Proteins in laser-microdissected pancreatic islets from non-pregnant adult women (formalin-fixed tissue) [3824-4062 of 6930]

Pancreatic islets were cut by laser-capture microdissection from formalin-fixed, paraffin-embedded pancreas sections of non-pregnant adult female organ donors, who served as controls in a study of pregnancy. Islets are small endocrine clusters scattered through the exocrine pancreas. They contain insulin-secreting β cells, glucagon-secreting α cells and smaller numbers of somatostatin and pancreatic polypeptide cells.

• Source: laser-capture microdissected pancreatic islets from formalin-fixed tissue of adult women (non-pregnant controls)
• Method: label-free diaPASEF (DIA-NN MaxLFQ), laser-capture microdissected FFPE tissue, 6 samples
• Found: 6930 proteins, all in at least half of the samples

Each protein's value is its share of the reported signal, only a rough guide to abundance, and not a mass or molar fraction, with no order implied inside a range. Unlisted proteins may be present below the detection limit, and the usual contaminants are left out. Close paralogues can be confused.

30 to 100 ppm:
• ABCB6
• AGT
• ALPL
• ARHGEF2
• ARID1A
• ARPP19
• ARX
• BMI1
• BORCS8
• CA4
• CDC42BPG
• CDCP1
• CHPF
• CIAO3
• CTH
• CTSA
• DCAF11
• DIP2A
• DIS3L2
• DNAJC1
• DNAJC9
• DOCK1
• EIF4EBP1
• ENPEP
• ERCC5
• EXD2
• EXOC6
• F8A1
• FAM167A
• FAM3B
• FDFT1
• FMC1
• FRYL
• GAS2
• GET1
• GPAA1
• GSPT2
• GTF3C3
• GUCY1A1
• HECTD4
• HMG20A
• INF2
• IPO8
• IRAK4
• IRF6
• KIFAP3
• LIG3
• LRRC41
• MADD
• MAN1B1
• MANEAL
• MOB4
• MRPS10
• MTR
• NELFA
• NPC1
• NUP43
• NUP62
• PDE3A
• PHF1
• PHF14
• PIK3C3
• POFUT2
• POLR2H
• POLR2K
• PPFIA1
• PPP1R8
• PYROXD2
• RABGAP1
• RAP2B
• RBM22
• RNF213
• RNF40
• RPA3
• RPRD2
• RPS15
• RRP9
• RTF1
• SAMD4B
• SCAF4
• SCO2
• SEH1L
• SEPHS2
• SH3KBP1
• SLC25A53
• SLC35D3
• SNX7
• SPART
• SSU72
• SV2A
• TBC1D13
• TBK1
• TBRG4
• TEX264
• TGOLN2
• THOC6
• THTPA
• THUMPD3
• TIMP2
• TMBIM1
• TMEM59
• TOMM6
• TOR1B
• UBE2Z
• UBR3
• UCKL1
• UPF2
• USP24
• WASHC2C
• WDR24
• WDR59
• WNK2
• YIPF2

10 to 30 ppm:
• AASS
• ABI2
• ABLIM2
• ACACB
• AMPD3
• APP
• BAD
• BBLN
• BET1L
• BUD23
• C11orf98
• CAMK1D
• CDKN2AIP
• CHM
• CIAO2A
• CNN2
• COMMD4
• COMMD7
• COPS7B
• CPPED1
• CTDNEP1
• DCAF1
• DCK
• DIDO1
• DSC2
• EBNA1BP2
• ECSIT
• ELP4
• ENTPD1
• ERGIC2
• EXOG
• FAM136A
• FCHSD1
• FNBP1L
• GABARAPL2
• GALNS
• GCC1
• GGCT
• GNPTG
• GRB7
• GTF3C5
• HDAC4
• HIP1
• HIRIP3
• INTS11
• ITGA7
• ITPR2
• KDM3B
• KHDRBS3
• KSR1
• LDHD
• LIPA
• LPCAT1
• LPGAT1
• LRSAM1
• LSM14B
• LSM4
• MAN2B2
• MAP2K4
• MAVS
• MDN1
• MICAL3
• MKRN2
• MRM3
• MRPS30
• MTA1
• NAV1
• NRF1
• NUDT2
• NUFIP2
• OLFM2
• OLFML1
• OTUD6B
• PARP12
• PDF
• PDGFRB
• PLEKHA2
• PLPP3
• POLR3A
• PPP2R5C
• PPP3CB
• PREX1
• PRG4
• PSEN1
• RETREG2
• RFC5
• RGL2
• RHOB
• RIOX1
• RIOX2
• RNF31
• RNMT
• ROCK1
• RPAP1
• RPP30
• RRP1
• SEPSECS
• SEPTIN10
• SERAC1
• SETD7
• SMARCA4
• SMNDC1
• SMYD3
• SNRNP27
• SRR
• STAT2
• STX18
• STXBP5L
• SUSD2
• SYNJ1
• TBC1D8B
• TMEM106B
• TPRG1L
• TSPYL5
• TUBGCP6
• USP19
• USP40
• VCPIP1
• VPS37A
• VPS8
• WDR6
• XPNPEP3
• YTHDC2
• ZCCHC3
• ZKSCAN1
• ZNF24